**Bordetella pertussis ribF – Riboflavin biosynthesis protein**

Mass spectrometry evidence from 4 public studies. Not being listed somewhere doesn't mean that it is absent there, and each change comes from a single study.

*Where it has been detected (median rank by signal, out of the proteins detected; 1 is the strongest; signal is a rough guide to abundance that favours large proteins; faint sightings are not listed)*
- cultured cells — rank 690 of 1500 (4 studies, 470 to 880)

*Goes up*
- Bordetella pertussis Tohama I cultured in Steiner-Scholte medium; iron-depleted vs iron-replete medium, hfq mutant: quantified only in hfq mutant iron-depleted (n=4)

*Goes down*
- Bordetella pertussis Tohama I cultured in Steiner-Scholte medium; hfq deletion vs wild type, both in iron-replete medium: quantified only in WT iron-replete (n=4)